Bcl2l11 Bcl-2-like protein 11 in Rattus norvegicus

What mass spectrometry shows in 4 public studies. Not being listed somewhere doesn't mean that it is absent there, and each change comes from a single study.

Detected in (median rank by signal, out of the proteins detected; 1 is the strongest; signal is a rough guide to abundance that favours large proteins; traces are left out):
- INS-1E cells [#7000 of 10000 (1 study)]

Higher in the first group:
- angiotumoroid (tumor cells plus microvascular fragments) vs tumor cell spheroid, in angiotumoroids of primary rat breast tumor cells co-cultured with adipose-derived microvascular fragments in low-attachment culture vs spheroids of primary rat breast tumor cells grown in low-attachment culture: 2.1× (n=4)
- angiotumoroid (tumor cells plus microvascular fragments) vs microvascular fragment spheroid, in angiotumoroids of primary rat breast tumor cells co-cultured with adipose-derived microvascular fragments in low-attachment culture vs spheroids of rat adipose-derived microvascular fragments grown in low-attachment culture: quantified only in Angiotumoroid (n=4)

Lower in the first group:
- 3 days of differentiation vs undifferentiated myoblasts, in membrane-enriched fraction of rat L6 myoblast cell line differentiated into myotubes: 1.3× (n=3)
- 7-day myotubes vs undifferentiated myoblasts, in membrane-enriched fraction of rat L6 myoblast cell line differentiated into myotubes: 1.6× (n=3)
- Tbx18 transduction vs GFP transduction, in neonatal rat ventricular myocytes in culture: 1.5× (n=5)

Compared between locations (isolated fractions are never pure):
- nucleus vs total lysate, in Rattus norvegicus INS-1E cells: 3.4× higher (n=3)